## yihS – Aldose-ketose isomerase, Pseudomonas putida

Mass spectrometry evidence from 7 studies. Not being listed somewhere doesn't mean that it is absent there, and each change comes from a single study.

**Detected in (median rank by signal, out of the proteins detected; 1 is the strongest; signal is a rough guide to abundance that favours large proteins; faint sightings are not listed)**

- cultured cells	no. 450 of 2100 (7 studies, 280 to 1300)

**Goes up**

- CRISPRi PP_0368+PP_0751+PP_0813 vs control strain [Pseudomonas putida KT2440 CRISPRi strains engineered for isoprenol production]: 1.6-fold (n=3)
- CRISPRi PP_0368+PP_0812+PP_0814 vs control strain [Pseudomonas putida KT2440 CRISPRi strains engineered for isoprenol production]: 1.7-fold (n=3)
- CRISPRi PP_0812+PP_0813+PP_0814 vs control strain [Pseudomonas putida KT2440 CRISPRi strains engineered for isoprenol production]: 1.9-fold (n=3)
- CRISPRi PP_0813+PP_0814+PP_0815 vs control strain [Pseudomonas putida KT2440 CRISPRi strains engineered for isoprenol production]: 1.5-fold (n=3)
- 50 uM PQQ vs DMSO, start-phase culture [Pseudomonas putida KT2440 cells]: 1.5-fold (n=4)

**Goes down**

- isoprenol vs no isoprenol [Pseudomonas putida KT2440 strain HGL0496 cultured in M9 glucose medium]: 2.1-fold (n=3)
- isoprenol vs no isoprenol [Pseudomonas putida KT2440 strain HGL0500 cultured in M9 glucose medium]: 2.6-fold (n=3)
- acetate vs glucose as sole carbon source [rhamnolipid-producing Pseudomonas putida JAG1 (KT2440 derivative) cells grown in M9 mineral medium]: 16-fold (n=5)